Labeo rohita ROHU_018253, Alpha-kinase 1 [A0A498NF89]

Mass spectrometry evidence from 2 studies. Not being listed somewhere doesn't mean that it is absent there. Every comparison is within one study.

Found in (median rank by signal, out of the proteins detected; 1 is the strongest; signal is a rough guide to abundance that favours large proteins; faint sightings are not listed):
- kidney	#260 of 820 (1 study)
- kidney (Labeo rohita with Edwardsiella tarda)	#340 of 660 (1 study)
- intestine	#1100 of 2000 (1 study)